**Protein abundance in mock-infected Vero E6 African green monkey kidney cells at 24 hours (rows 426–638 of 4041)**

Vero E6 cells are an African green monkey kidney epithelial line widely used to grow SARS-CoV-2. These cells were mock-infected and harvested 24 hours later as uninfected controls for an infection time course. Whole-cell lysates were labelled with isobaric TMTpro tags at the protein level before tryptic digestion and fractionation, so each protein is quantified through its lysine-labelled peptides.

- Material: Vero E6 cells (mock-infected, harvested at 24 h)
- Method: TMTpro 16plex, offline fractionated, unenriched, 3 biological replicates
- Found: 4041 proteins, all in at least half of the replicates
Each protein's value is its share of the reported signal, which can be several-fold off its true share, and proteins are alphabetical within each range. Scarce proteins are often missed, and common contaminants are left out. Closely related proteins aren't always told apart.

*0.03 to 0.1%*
A0A0D9QYW2 (Proliferation-associated 2G4); A0A0D9R0K9 (LRRcap domain-containing protein); A0A0D9R5V2 (Nucleolar RNA helicase 2); A0A0D9REB3 (Glutathione hydrolase); A0A0D9RMB4 (Large ribosomal subunit protein uL30); A0A0D9RMR7 (Pyruvate kinase); A0A0D9RNJ1 (Elongation factor 1-alpha); A0A0D9RRQ8 (SURF6 domain-containing protein); A0A0D9RSJ9 (Eukaryotic translation initiation factor 4E binding protein 1); A0A0D9S3E8 (Large ribosomal subunit protein uL14); A0A0D9S8E0 (Aldo_ket_red domain-containing protein); A0A0D9S944 (Actin-related protein 2/3 complex subunit 3); A0A0D9SB72 (Large ribosomal subunit protein uL11); A0A0D9SCR9 (Large ribosomal subunit protein eL31); A0A0D9SD09 (Histone H4); AFG3L2 (AFG3 like matrix AAA peptidase subunit 2); AHSA1 (Activator of HSP90 ATPase activity 1); AIFM1 (Apoptosis inducing factor mitochondria associated 1); ALKBH5 (AlkB homolog 5, RNA demethylase); ANP32E (Acidic nuclear phosphoprotein 32 family member E); AP2A2 (AP-2 complex subunit alpha).
ARCN1 (Coatomer subunit delta); ARGLU1 (Arginine and glutamate rich 1); ARPC4 (Actin-related protein 2/3 complex subunit 4); BANF1 (Barrier to autointegration factor 1); BCAR1 (BCAR1 scaffold protein, Cas family member); BOP1 (Ribosome biogenesis protein BOP1); BPGM (Phosphoglycerate mutase); BTF3L4 (Transcription factor BTF3); C11orf58 (Chromosome 11 open reading frame 58); CALD1 (Caldesmon 1); CAPG (Capping actin protein, gelsolin like); CARS (Cysteinyl-tRNA synthetase); CC2D1A (Coiled-coil and C2 domain containing 1A); CCDC127 (Coiled-coil domain containing 127); CDC42BPB (CDC42 binding protein kinase beta); CDV3 (CDV3 homolog); CHD1 (Chromodomain helicase DNA binding protein 1); CHMP2A (Charged multivesicular body protein 2A); CLASP1 (Cytoplasmic linker associated protein 1); CLASP2 (CLIP-associating protein 1); CLIP1 (CAP-Gly domain containing linker protein 1).
CLTA (Clathrin light chain A); CNOT1 (CCR4-NOT transcription complex subunit 1); CORO1C (Coronin); CRIP2 (Cysteine rich protein 2); CTNNA1 (Catenin alpha 1); CTNNBL1 (DUF1716 domain-containing protein); DBNL (Drebrin like); DCPS (Decapping enzyme, scavenger); DCTN2 (Dynactin subunit 2); DCXR (Dicarbonyl and L-xylulose reductase); DDAH2 (Dimethylarginine dimethylaminohydrolase 2); DDX17 (DEAD-box helicase 17); DDX3X (DEAD-box helicase 3 X-linked); DDX42 (DEAD-box helicase 42); DDX54 (ATP-dependent RNA helicase DDX54); DDX56 (DEAD-box helicase 56); DLGAP4 (DLG associated protein 4); DNAJB12 (DnaJ heat shock protein family (Hsp40) member B12); DNAJC2 (DnaJ heat shock protein family (Hsp40) member C2); DNMT1 (DNA (cytosine-5)-methyltransferase); DNTTIP2 (Deoxynucleotidyltransferase terminal interacting protein 2).
EEF1D (Elongation factor 1-delta); EHD4 (EH domain containing 4); EIF2S1 (Eukaryotic translation initiation factor 2 subunit alpha); EIF3L (Eukaryotic translation initiation factor 3 subunit L); EIF4G2 (Eukaryotic translation initiation factor 4 gamma 2); EPHA2 (EPH receptor A2); EPM2AIP1 (EPM2A interacting protein 1); EPN1 (Epsin 1); ERP44 (Endoplasmic reticulum protein 44); ESYT1 (Extended synaptotagmin 1); FAHD1 (Fumarylacetoacetate hydrolase domain containing 1); FBL (Fibrillarin); FEN1 (Flap endonuclease 1); FH (Fumarate hydratase); FKBP5 (Peptidylprolyl isomerase); FSCN1 (Fascin); FTSJ3 (pre-rRNA processing protein FTSJ3); FUBP1 (Far upstream element binding protein 1); GANAB (Glucosidase II alpha subunit); GART (Trifunctional purine biosynthetic protein adenosine-3); GCN1 (GCN1 activator of EIF2AK4).
GIGYF2 (GRB10 interacting GYF protein 2); GOLGA2 (Golgin A2); GOT1 (Aspartate aminotransferase); GOT2 (Aspartate aminotransferase); GPS1 (G protein pathway suppressor 1); H2AFY (Core histone macro-H2A); HADHB (Hydroxyacyl-CoA dehydrogenase trifunctional multienzyme complex subunit beta); HGS (Hepatocyte growth factor-regulated tyrosine kinase substrate); HIP1R (Huntingtin interacting protein 1 related); HNRNPU (Heterogeneous nuclear ribonucleoprotein U); HSPA4 (Heat shock protein family A (Hsp70) member 4); IDH2 (Isocitrate dehydrogenase); IGF2R (Insulin like growth factor 2 receptor); IMPDH (Inosine-5-monophosphate dehydrogenase); IPO9 (Importin 9); IST1 (IST1 factor associated with ESCRT-III); ITGB1 (Integrin beta); JPT1 (Jupiter microtubule associated homolog 1); KHSRP (KH-type splicing regulatory protein); KIF13B (Kinesin family member 13B); KIF4B (Kinesin family member 4B).
LIMCH1 (LIM and calponin homology domains 1); LIN7C (Protein lin-7 homolog); LMNB1 (Lamin B1); LMO7 (LIM domain 7); LUC7L3 (LUC7 like 3 pre-mRNA splicing factor); LUZP1 (Leucine zipper protein 1); MAN2B1 (Alpha-mannosidase); MAP4K4 (Mitogen-activated protein kinase kinase kinase kinase 4); MAPK3 (Mitogen-activated protein kinase); MAPRE3 (Microtubule associated protein RP/EB family member 3); MCM4 (DNA helicase); MRPS26 (Mitochondrial ribosomal protein S26); MYO1B (Myosin IB); NCAM1 (Neural cell adhesion molecule 1); NCKAP1 (NCK associated protein 1); NDUFB8 (NADH dehydrogenase [ubiquinone] 1 beta subcomplex subunit 8, mitochondrial); NDUFB9 (NADH:ubiquinone oxidoreductase subunit B9); NEMF (Nuclear export mediator factor); NOP16 (Nucleolar protein 16); NOP2 (SAM_MT_RSMB_NOP domain-containing protein); NOP56 (NOP56 ribonucleoprotein).
NPLOC4 (NPL4 homolog, ubiquitin recognition factor); NUDC (Nuclear distribution C, dynein complex regulator); NUP93 (Nuclear pore complex protein Nup93); OGA (O-GlcNAcase); OPA1 (OPA1 mitochondrial dynamin like GTPase); OSBPL1A (Oxysterol-binding protein); PDAP1 (PP28 domain-containing protein); PDCD11 (Programmed cell death 11); PHLDB1 (Pleckstrin homology like domain family B member 1); POLDIP3 (DNA polymerase delta interacting protein 3); POLR1A (RNA polymerase I subunit A); PPIA (Peptidyl-prolyl cis-trans isomerase); PPIH (Peptidyl-prolyl cis-trans isomerase); PPM1G (Protein phosphatase, Mg2+/Mn2+ dependent 1G); PPP2R1A (Protein phosphatase 2 scaffold subunit Aalpha); PPP2R5D (Serine/threonine-protein phosphatase 2A 56 kDa regulatory subunit); PRKAA1 (Non-specific serine/threonine protein kinase); PSMA3 (Proteasome subunit alpha type); PSMC2 (Proteasome 26S subunit, ATPase 2); PSMD1 (26S proteasome non-ATPase regulatory subunit 1); PSMD11 (Proteasome 26S subunit, non-ATPase 11).
PSMD6 (Proteasome 26S subunit, non-ATPase 6); PTPN2 (Protein tyrosine phosphatase non-receptor type 2); RAC1 (Rac family small GTPase 1); RAE1 (Ribonucleic acid export 1); RAN (GTP-binding nuclear protein Ran); RANBP2 (RAN binding protein 2); RANGAP1 (Ran GTPase activating protein 1); RAP1B (Uncharacterized protein); RNF40 (E3 ubiquitin protein ligase); RNH1 (Ribonuclease/angiogenin inhibitor 1); ROCK2 (Rho-associated protein kinase); RPL15 (Ribosomal protein L15); RPN2 (Dolichyl-diphosphooligosaccharide--protein glycosyltransferase subunit 2); RPS13 (Ribosomal protein S13); RPS16 (Ribosomal protein S16); RPS6KA3 (Ribosomal protein S6 kinase); RPS6KA4 (Ribosomal protein S6 kinase); RRP1B (Ribosomal RNA processing 1B); RUVBL2 (RuvB-like helicase); SACM1L (SAC1 like phosphatidylinositide phosphatase); SCRIB (Scribble planar cell polarity protein).
SEC22B (SEC22 homolog B, vesicle trafficking protein (gene/pseudogene)); SEPTIN9 (Septin 9); SF3A3 (Splicing factor 3a subunit 3); SLC25A11 (Solute carrier family 25 member 11); SLC25A6 (Solute carrier family 25 member 6); SLMAP (Sarcolemma associated protein); SLTM (SAFB like transcription modulator); SNAP23 (Synaptosome associated protein 23); SNX1 (Sorting nexin 1); SNX2 (Sorting nexin 2); SNX6 (Sorting nexin 6); SRBD1 (S1 RNA binding domain 1); SRRM2 (Serine/arginine repetitive matrix 2); SRSF4 (Serine and arginine rich splicing factor 4); ST5 (Suppression of tumorigenicity 5); STAG2 (Stromal antigen 2); STIM1 (Stromal interaction molecule 1); STMN1 (Stathmin); STT3B (STT3 oligosaccharyltransferase complex catalytic subunit B); STUB1 (STIP1 homology and U-box containing protein 1); TANC2 (Tetratricopeptide repeat, ankyrin repeat and coiled-coil containing 2).
TFAM (Transcription factor A, mitochondrial); TGM2 (Transglutaminase 2); TIMM44 (Mitochondrial import inner membrane translocase subunit TIM44); TMCO1 (Calcium load-activated calcium channel); TMED9 (Transmembrane p24 trafficking protein 9); TOP2B (DNA topoisomerase 2); TP53BP2 (Tumor protein p53 binding protein 2); TRIM28 (Tripartite motif containing 28); TRIO (Trio Rho guanine nucleotide exchange factor); TRIOBP (TRIO and F-actin binding protein); TRIP13 (Thyroid hormone receptor interactor 13); TXLNA (Taxilin alpha); TXNDC12 (Thioredoxin domain containing 12); U2SURP (U2 snRNP associated SURP domain containing); UBA3 (Ubiquitin like modifier activating enzyme 3); UBE2H (Ubiquitin conjugating enzyme E2 H); UBXN4 (UBX domain protein 4); UQCRC2 (Ubiquinol-cytochrome c reductase core protein 2); UTP20 (UTP20 small subunit processome component); VARS (Valyl-tRNA synthetase); VASP (Vasodilator stimulated phosphoprotein).
VMP1 (Vacuole membrane protein 1); VPS50 (VPS50 subunit of EARP/GARPII complex); XRN2 (5-3 exoribonuclease).